**Lipocalin/cytosolic fatty-acid binding domain-containing protein (LCN5) in Sus scrofa [A0A287AC59]**

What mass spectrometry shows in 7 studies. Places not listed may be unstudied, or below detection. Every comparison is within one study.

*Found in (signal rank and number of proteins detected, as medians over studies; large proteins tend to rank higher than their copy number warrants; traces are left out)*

• sperm — no. 500 of 1500 (2 studies, 480 to 530)
• sperm — no. 660 of 1700 (1 study)

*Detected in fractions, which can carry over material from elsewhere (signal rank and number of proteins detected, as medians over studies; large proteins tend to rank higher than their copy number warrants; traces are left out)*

• seminal plasma, extracellular vesicles — no. 150 of 1500 (4 studies, 140 to 190)